== C-X-C chemokine receptor type 2 (Cxcr2) in Mus musculus ==

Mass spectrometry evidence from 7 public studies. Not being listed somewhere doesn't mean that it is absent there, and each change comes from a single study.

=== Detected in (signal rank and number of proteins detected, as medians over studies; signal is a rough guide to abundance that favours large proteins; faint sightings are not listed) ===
- blood myeloid cells [rank 1300 of 6000 (1 study)]
- Hoxb8-derived neutrophils [rank 1000 of 3900 (1 study)]
- lung neutrophils [rank 1200 of 4200 (1 study)]
- synovial fluid cells [rank 1300 of 3100 (1 study)]
- bone marrow [rank 3200 of 7600 (2 studies, 2400 to 4000)]

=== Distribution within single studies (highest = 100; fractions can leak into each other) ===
- bone marrow 100, spleen 33

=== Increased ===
- neutrophils differentiated from mouse Hoxb8 cells for 4 days vs mouse Hoxb8 cell-derived progenitors, before differentiation | day 4 neutrophils vs day 0 progenitors, control cells | quantified only in d4 control (n=3)

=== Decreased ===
- membrane fraction of bone marrow cells from INR leukemic mice co-cultured with bone marrow endothelial cells | Compound 27 Elovl1 inhibitor (7 days) vs vehicle | 6.1x (n=3)